BAIAP2L1 BAI1 associated protein 2 like 1 in Chlorocebus sabaeus

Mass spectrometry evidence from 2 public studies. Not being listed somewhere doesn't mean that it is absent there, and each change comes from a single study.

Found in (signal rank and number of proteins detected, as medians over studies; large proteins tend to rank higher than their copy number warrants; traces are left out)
- Vero E6 cells: #3000 of 6100 (1 study)
- COS-7 cells: #3400 of 7900 (1 study)
- Vero E6 cells (Chlorocebus sabaeus with Severe acute respiratory syndrome coronavirus 2): #3500 of 6100 (1 study)